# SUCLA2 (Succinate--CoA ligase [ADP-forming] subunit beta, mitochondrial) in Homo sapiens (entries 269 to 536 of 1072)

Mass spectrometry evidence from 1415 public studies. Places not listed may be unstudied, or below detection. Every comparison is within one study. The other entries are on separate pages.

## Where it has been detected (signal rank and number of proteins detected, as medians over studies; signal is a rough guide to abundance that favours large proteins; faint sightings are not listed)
cerebral organoids	#970 of 5400 (9 studies, middle half 720 to 1400)
PL-21 cells	#1000 of 5700 (1 study)
CD8+ CAR-T cells	#1100 of 6400 (1 study)
T-ALL cells	#1100 of 7500 (1 study)
DKFZ-BT40 cells	#1000 of 5600 (1 study)
A549 cells (Homo sapiens with Influenza A virus)	#1200 of 8600 (3 studies, 420 to 1600)
placental villi	#760 of 3200 (1 study)
lentoid bodies	#1300 of 8700 (1 study)
CD8+ T cell clones	#720 of 2800 (1 study)
WaGa cells (Homo sapiens with Merkel cell polyomavirus)	#870 of 4200 (1 study)
neural progenitor cells	#1000 of 5700 (5 studies, 970 to 1200)
visceral adipose tissue	#640 of 2300 (3 studies, 550 to 660)
medulloblastoma	#1200 of 7700 (2 studies, 1100 to 1300)
A1847 cells	#900 of 4400 (1 study)
MFM223 and MDA-MB-231 cells	#1100 of 6900 (1 study)
organotypic epidermis	#1100 of 6700 (1 study)
microglia	#1200 of 7200 (1 study)
OMM2.3 cells	#780 of 3300 (1 study)
UPMD2 cells	#770 of 3200 (1 study)
NUGC-4 cells	#660 of 2300 (1 study)
KG-1 cells	#1100 of 6000 (1 study)
neural stem cell spheroids	#710 of 2600 (1 study)
liver sinusoidal endothelial cells	#1100 of 6800 (1 study)
primary hepatocytes	#970 of 4900 (3 studies, 730 to 1200)
SKOV3-IP1 cells	#1100 of 6300 (1 study)
blood platelets	#700 of 2600 (4 studies, 570 to 1200)
MKN45 cells	#690 of 2400 (1 study)
pelvis bone marrow	#1000 of 5500 (1 study)
dental pulp stem cells	#920 of 4400 (1 study)
A549-hACE2 cells	#1200 of 6700 (1 study)
KG-1a cells	#1100 of 6000 (1 study)
SK-N-SH cells	#810 of 3300 (1 study)
cortical neurons	#660 of 2200 (1 study)
pelvis	#1000 of 5400 (1 study)
iris	#740 of 2800 (1 study)
SK-OV-3 cells	#940 of 4400 (4 studies, 790 to 2000)
iPSC-derived macrophages	#960 of 4500 (4 studies, 520 to 1500)
ascending colon	#680 of 2300 (1 study)
A549 cells	#1100 of 6200 (27 studies, middle half 990 to 1400)
medulla oblongata	#770 of 2900 (1 study)
olfactory mucosa	#830 of 3300 (1 study)
DKFZ-BT66 cells	#1100 of 5700 (1 study)
iPSC-derived podocytes	#840 of 3400 (1 study)
SW620 cells	#1200 of 6500 (5 studies, 1000 to 1500)
LNCaP cells	#1000 of 5000 (8 studies, middle half 840 to 1200)
Panc 10.05 cells	#1100 of 5500 (1 study)
luminal progenitor cells	#1100 of 5800 (1 study)
ovary	#880 of 3600 (2 studies, 800 to 950)
medulloblastoma tumor	#1300 of 8300 (1 study)
brain organoids (Homo sapiens with Oropouche virus)	#1100 of 5200 (1 study)
Ramos cells	#980 of 4500 (5 studies, 780 to 1700)
PSN1 cells	#1400 of 8900 (1 study)
hepatocytes	#870 of 3500 (7 studies, 520 to 1500)
chorionic villi	#410 of 770 (1 study)
monocytes (Homo sapiens with Zika virus)	#780 of 2800 (1 study)
bone marrow mesenchymal stem cells	#930 of 4000 (3 studies, 770 to 990)
MOLT-4 cells	#1100 of 5600 (2 studies, 910 to 1300)
SW480 cells	#1200 of 6700 (8 studies, middle half 920 to 1300)
HFFF2 cells (Homo sapiens with Human betaherpesvirus 5)	#1200 of 6800 (1 study)
NCI-H1568 cells	#1200 of 7200 (1 study)
thyroid	#650 of 1900 (3 studies, 370 to 980)
HPNE cells	#1000 of 4900 (1 study)
bone marrow leukemic blasts	#690 of 2200 (1 study)
HepaRG cells	#690 of 2200 (3 studies, 560 to 710)
HaCaT cells	#930 of 3900 (7 studies, 420 to 1900)
induced pluripotent stem cells	#1200 of 7000 (20 studies, middle half 860 to 1400)
granulosa cells	#940 of 4000 (4 studies, 680 to 1700)
MCF10A cells	#1000 of 4500 (10 studies, middle half 820 to 1300)
peripheral blood leukocytes	#950 of 4100 (1 study)
exocrine pancreas	#1100 of 5800 (2 studies, 750 to 1500)
SET-2 cells	#1100 of 5900 (1 study)
Huh7 cells (Homo sapiens with Severe acute respiratory syndrome coronavirus 2)	#1100 of 5900 (2 studies, 490 to 1800)
neural stem cells	#1400 of 8400 (2 studies, 1300 to 1400)
Jurkat cells	#1100 of 5900 (18 studies, middle half 890 to 1400)
fibroblasts	#1100 of 5700 (6 studies, 620 to 1900)
THP-1 macrophages	#1000 of 4800 (9 studies, middle half 860 to 1100)
PC-3 cells	#1100 of 5800 (10 studies, middle half 980 to 1400)
HEL92.1.7 cells	#1100 of 5800 (1 study)
pancreatic islets	#1000 of 4700 (3 studies, 370 to 1100)
HSC-6 cells	#850 of 3200 (1 study)
naive T cells	#1100 of 5400 (1 study)
epidermal keratinocytes	#820 of 2900 (3 studies, 700 to 1300)
LS174T cells	#1000 of 4700 (2 studies, 530 to 1500)
SW48 cells	#880 of 3400 (1 study)
HEK293 Flp-In cells	#1400 of 8400 (1 study)
THP-1 cells	#1100 of 5000 (16 studies, middle half 850 to 1500)
pleura	#1100 of 5500 (1 study)
colon mucosa	#870 of 3300 (3 studies, 720 to 990)
pluripotent stem cell-derived neurons	#970 of 4100 (1 study)
bone marrow mesenchymal stromal cells	#1100 of 4800 (2 studies, 810 to 1300)
MIA PaCa-2 cells	#1100 of 5200 (11 studies, middle half 990 to 1400)
NCI-H292 cells	#690 of 2000 (1 study)
A549-hACE2 cells (Homo sapiens with Severe acute respiratory syndrome coronavirus 2)	#1300 of 6700 (1 study)
intestinal epithelial cell monolayers	#1100 of 5500 (1 study)
TEX cells	#1300 of 6800 (1 study)
glioblastoma tumor	#870 of 3100 (1 study)
COR-L24 cells	#1400 of 8500 (1 study)
lymphoblastoid cells	#930 of 3600 (2 studies, 850 to 1000)
tumor pericytes	#1200 of 5600 (1 study)
fibroblasts (Homo sapiens with human cytomegalovirus)	#1300 of 6600 (1 study)
platelets	#920 of 3500 (5 studies, 790 to 1400)
K029A cells	#1300 of 6600 (1 study)
proximal colon	#610 of 1600 (1 study)
SKM-1 cells	#1200 of 6000 (1 study)
HEK293 cells	#1200 of 5900 (48 studies, middle half 940 to 1600)
HFF-1 cells (Homo sapiens with Human betaherpesvirus 5)	#1100 of 5100 (1 study)
Huh7 cells	#1300 of 7200 (11 studies, middle half 880 to 1900)
EGI-1 cells	#1200 of 5800 (1 study)
RPMI-8226 cells	#1200 of 6200 (2 studies, 910 to 1600)
H9 embryonic stem cells	#1100 of 4600 (1 study)
breast cell lines	#760 of 2300 (1 study)
distal colon	#620 of 1600 (1 study)
PEO1 cells	#1300 of 6300 (1 study)
metastatic tumor	#720 of 2100 (1 study)
HFFF2 cells	#1300 of 6700 (1 study)
skin organoid epidermis	#1300 of 7100 (1 study)
KBM-7 cells	#1400 of 7500 (1 study)
T-REx-293 cells	#1300 of 7100 (2 studies, 860 to 1800)
THP-1 cells (Homo sapiens with Semliki Forest virus)	#1100 of 4900 (1 study)
SIG-M5 cells	#1200 of 5800 (1 study)
HBLAK cells	#780 of 2400 (1 study)
BEAS-2B cells	#1100 of 5100 (2 studies, 950 to 1300)
Hs 766T cells	#780 of 2400 (2 studies, 690 to 880)
BT-474 cells	#1200 of 6100 (3 studies, 560 to 1900)
placenta	#730 of 2100 (2 studies, 610 to 840)
adrenal medulla	#790 of 2400 (1 study)
MOLM-13 cells	#1400 of 7600 (2 studies, 1000 to 1800)
vertebra	#1200 of 5700 (1 study)
pluripotent stem cells	#1200 of 5600 (1 study)
ileum	#960 of 3500 (1 study)
EOL-1 cells	#1200 of 5900 (1 study)
ARPE-19 cells	#1300 of 6600 (2 studies, 1100 to 1500)
intermediate monocytes	#1000 of 4100 (1 study)
HGEK-16 gingival keratinocytes (Homo sapiens with Aggregatibacter actinomycetemcomitans)	#940 of 3300 (1 study)
acute myeloid leukemia cells	#1100 of 4300 (1 study)
olfactory neuroepithelial cells	#890 of 2900 (1 study)
B cells	#1100 of 4400 (2 studies, 900 to 1300)
SK-N-SH cells (Homo sapiens with West Nile virus)	#930 of 3200 (1 study)
A549 cells (Homo sapiens with Human adenovirus C serotype 5)	#1200 of 5600 (1 study)
pancreatic tumor epithelium	#930 of 3200 (1 study)
Kasumi-1 cells	#1100 of 4500 (3 studies, 570 to 1100)
HEK293T cells (Homo sapiens with Severe acute respiratory syndrome coronavirus 2)	#1200 of 5200 (1 study)
AGS cells	#1200 of 5300 (3 studies, 1000 to 1600)
U937 cells	#1200 of 5400 (6 studies, 480 to 1600)
mature monocyte-derived dendritic cells (Homo sapiens with human herpesvirus 1)	#1000 of 3800 (1 study)
GAMG cells	#1400 of 7000 (2 studies, 1300 to 1400)
liver	#1100 of 4700 (19 studies, middle half 960 to 1400)
glioblastoma	#970 of 3400 (8 studies, middle half 630 to 1700)
MDA-MB-231-LM2 cells	#1200 of 5600 (1 study)
hepatocyte spheroids	#940 of 3200 (3 studies, 610 to 1300)
ME-1 cells	#1300 of 5800 (1 study)
choroid plexus organoids	#1300 of 6300 (1 study)
IMR-90 cells	#1400 of 7500 (1 study)
DLD-1 cells	#1100 of 4200 (8 studies, middle half 970 to 1300)
MCF7-TR cells	#940 of 3100 (1 study)
iPSC-derived astrocytes (Homo sapiens with JC polyomavirus)	#1500 of 7600 (1 study)
myotubes	#850 of 2500 (3 studies, 780 to 1800)
A431 cells	#1300 of 6200 (4 studies, 700 to 1800)
HAP1 cells	#1400 of 7000 (12 studies, middle half 960 to 1600)
SGBS preadipocytes	#860 of 2600 (1 study)
SH-SY5Y cells	#1500 of 7300 (14 studies, middle half 970 to 1800)
KMS-34 cells	#1200 of 4700 (1 study)
placenta barrier model	#1400 of 7000 (1 study)
MKL-1 cells (Homo sapiens with Merkel cell polyomavirus)	#1100 of 3900 (1 study)
DU145 cells	#1300 of 6200 (2 studies, 800 to 1900)
OCI cells	#920 of 2900 (1 study)
MV4-11 cells	#1400 of 6300 (6 studies, 780 to 2200)
SCC61 cells	#990 of 3300 (1 study)
pancreatic stroma	#770 of 2000 (1 study)
OVCAR-3 cells	#1500 of 7300 (3 studies, 1200 to 2600)
air-liquid interface bronchial epithelial cultures (Homo sapiens with Rhinovirus C)	#750 of 1900 (1 study)
aortic endothelial cells	#1400 of 6100 (2 studies, 980 to 1700)
LUHMES cells	#1200 of 4700 (2 studies)
H292 cells	#710 of 1700 (1 study)
CD4+ T cells	#1200 of 5200 (4 studies, 1200 to 2000)
Tig120 fibroblasts	#1000 of 3500 (1 study)
amniotic fluid cells	#900 of 2700 (1 study)
143B cells	#1200 of 4500 (1 study)
PeTa cells	#1100 of 3700 (1 study)
bronchial epithelial cells	#1200 of 4600 (2 studies, 790 to 1600)
AsPC-1 cells	#1100 of 4000 (3 studies, 830 to 1400)
LNCaP-abl cells	#760 of 1900 (1 study)
podocytes	#940 of 2900 (1 study)
CD3+ T cells	#980 of 3100 (1 study)
hepatocyte-like cells	#1000 of 3300 (1 study)
SK-N-SH cells (Homo sapiens with Japanese encephalitis virus)	#1000 of 3200 (1 study)
rectal cancer	#1100 of 4000 (1 study)
HEK293T cells	#1300 of 5300 (45 studies, middle half 980 to 1700)
RC-K8 cells	#1600 of 7800 (1 study)
CaOV3 cells	#1300 of 5000 (1 study)
transplanted colon organoids	#1200 of 4700 (1 study)
high-grade glioma	#1000 of 3500 (2 studies, 940 to 1200)
A549-ACE2 cells	#1300 of 5700 (3 studies, 1100 to 1700)
iPSC-derived endothelial cells	#1500 of 6700 (1 study)
colorectal adenoma	#1300 of 5200 (2 studies, 1000 to 1600)
synovial fibroblasts	#1400 of 6000 (1 study)
dermal fibroblasts	#1300 of 5300 (10 studies, middle half 1000 to 1800)
monocyte-derived mature dendritic cells (Homo sapiens with Human alphaherpesvirus 1)	#1100 of 3900 (1 study)
QBI-293 cells	#1500 of 7000 (1 study)
22Rv1 cells	#1300 of 5100 (9 studies, middle half 960 to 1600)
glomeruli	#1100 of 4000 (2 studies, 940 to 1400)
pancreatic ductal adenocarcinoma xenograft (Homo sapiens with Mus musculus)	#960 of 2800 (1 study)
C3A cells	#1100 of 3400 (1 study)
SNU-423 cells	#1500 of 6600 (1 study)
LNCaP AI cells	#1500 of 6700 (1 study)
LOUCY cells	#1100 of 3600 (1 study)
hepatic progenitor cells	#1100 of 3400 (1 study)
cartilage chondrocytes	#1000 of 3100 (1 study)
H1299 cells	#1600 of 7300 (3 studies, 1200 to 2500)
Panc-1 cells	#1400 of 6200 (6 studies, 860 to 2400)
HGEK-16 gingival keratinocytes (Homo sapiens with Aggregatibacter aphrophilus with Aggregatibacter actinomycetemcomitans)	#1100 of 3300 (1 study)
MCF-7 cells	#1300 of 4600 (30 studies, middle half 940 to 1700)
HPAF-II cells	#1100 of 3400 (2 studies, 1000 to 1100)
exocrine pancreas parenchyma	#920 of 2500 (1 study)
JJN-3 cells	#1700 of 8400 (1 study)
bone marrow stromal stem cells	#1100 of 3700 (1 study)
urinary bladder	#1300 of 4600 (1 study)
SK-MEL-28 cells	#1600 of 7000 (2 studies, 1500 to 1600)
keratinocytes	#1200 of 4100 (6 studies, 1100 to 1300)
aortic valve	#1200 of 3800 (1 study)
brain microvascular endothelial cells	#1300 of 4900 (5 studies, 1100 to 1900)
LP-1 cells	#1700 of 8100 (1 study)
tumor-associated macrophages	#1300 of 4700 (2 studies, 800 to 1700)
SD-1 cells	#1400 of 5700 (1 study)
HFF-1 cells	#1300 of 4700 (4 studies, 1100 to 1600)
KARPAS-45 cells	#1100 of 3400 (1 study)
HGEK-16 gingival keratinocytes	#1000 of 3100 (1 study)
glomerulus	#810 of 1900 (3 studies, 780 to 1200)
monocyte-derived mature dendritic cells	#1200 of 3900 (1 study)
mature monocyte-derived dendritic cells	#1200 of 3800 (1 study)
SK-MEL-147 cells	#1700 of 8000 (1 study)
testicular peritubular cells	#950 of 2600 (2 studies, 800 to 1100)
LN-18 cells	#900 of 2300 (1 study)
subcutaneous adipose tissue	#1000 of 3100 (4 studies, 660 to 1900)
OCI-AML2 cells	#1400 of 5200 (2 studies, 1200 to 1600)
skin fibroblasts	#1200 of 4100 (9 studies, middle half 1100 to 1500)
macrophages	#1100 of 3600 (2 studies, 880 to 1400)
HGEK-16 gingival keratinocytes (Homo sapiens with Aggregatibacter aphrophilus)	#1100 of 3300 (1 study)
RKO cells	#1400 of 5600 (8 studies, middle half 1200 to 1500)
monocyte-derived macrophages	#1200 of 3900 (10 studies, middle half 800 to 1400)
A549-ACE2 cells (Homo sapiens with Severe acute respiratory syndrome coronavirus 2)	#1400 of 5700 (3 studies, 1100 to 1700)
3D bone model	#1100 of 3300 (1 study)
BJ-5ta cells	#1500 of 6400 (1 study)
skull bone marrow	#1300 of 4300 (1 study)
intrahepatic cholangiocarcinoma cell lines	#980 of 2700 (1 study)
T47D cells	#1200 of 4300 (8 studies, middle half 1100 to 1800)
PC-3 and PC-3M cells	#980 of 2600 (1 study)
head and neck squamous cell carcinoma tumor	#1800 of 9200 (1 study)
A375 cells	#1500 of 6000 (13 studies, middle half 1200 to 1900)
SK-N-BE(2) cells (Homo sapiens with Human alphaherpesvirus 3)	#1400 of 5600 (1 study)
cancer cell lines	#1600 of 6900 (2 studies, 1200 to 2000)
SUM159PT cells	#1400 of 5600 (5 studies, 700 to 1900)
meningioma	#890 of 2100 (1 study)
monocyte-derived mature dendritic cells (Homo sapiens with Human alphaherpesvirus 2)	#1200 of 3900 (1 study)
N/TERT keratinocytes	#1300 of 4700 (1 study)
tubulointerstitium	#700 of 1300 (1 study)
cardiac endothelial cells	#1800 of 8400 (1 study)
HCC1937 cells	#1200 of 4100 (1 study)
HUVEC	#1500 of 6300 (6 studies, 1200 to 1900)
HepAD38 cells	#1300 of 4400 (1 study)
pancreatic cancer cells	#1500 of 6300 (3 studies, 340 to 2700)
PEER cells	#1100 of 3400 (1 study)
liver endothelial cells	#1800 of 8400 (1 study)
mature monocyte-derived dendritic cells (Homo sapiens with human herpesvirus 2)	#1200 of 3800 (1 study)
brainstem organoids	#1100 of 3000 (1 study)
MO3.13 cells	#840 of 1800 (4 studies, 570 to 1100)
DAOY cells	#1500 of 5900 (2 studies, 880 to 2200)
mesenchymal stem cells	#1400 of 4800 (4 studies, 650 to 2500)